== TG 18:3_36:0 ==

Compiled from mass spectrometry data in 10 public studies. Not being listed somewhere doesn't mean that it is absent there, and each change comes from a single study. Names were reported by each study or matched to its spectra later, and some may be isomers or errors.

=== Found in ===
blood plasma (Homo sapiens) — 3 studies
blood serum (Homo sapiens) — 1 study
umbilical cord blood plasma (Homo sapiens) — 1 study
liver tumor (Mus musculus) — 1 study
liver (Mus musculus) — 1 study
white adipose tissue (Myotis lucifugus) — 1 study

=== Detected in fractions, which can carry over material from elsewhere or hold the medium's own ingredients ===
SH-SY5Y cells, endolysosomes (Homo sapiens) — 1 study

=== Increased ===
TLR3 ligand (48 h) vs no ligand, both preloaded with acetylated LDL, in bone marrow-derived macrophages from male C57BL/6J mice: 2.9× (n=4)
TLR4 ligand (48 h) vs no ligand, both preloaded with acetylated LDL, in bone marrow-derived macrophages from male C57BL/6J mice: 3.7× (n=4)
TLR7 ligand (48 h) vs no ligand, both preloaded with acetylated LDL, in bone marrow-derived macrophages from male C57BL/6J mice: 3× (n=4)